**GLYMA_06G080100, Uncharacterized protein in Glycine max [I1K974]**

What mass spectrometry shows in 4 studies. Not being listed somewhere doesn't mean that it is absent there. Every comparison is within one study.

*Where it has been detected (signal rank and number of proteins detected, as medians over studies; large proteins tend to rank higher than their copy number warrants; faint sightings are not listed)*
- root: #780 of 5500 (1 study)
- tofu: #530 of 1300 (1 study)
- radicle: #1100 of 3100 (1 study)
- leaf: #3100 of 7200 (1 study)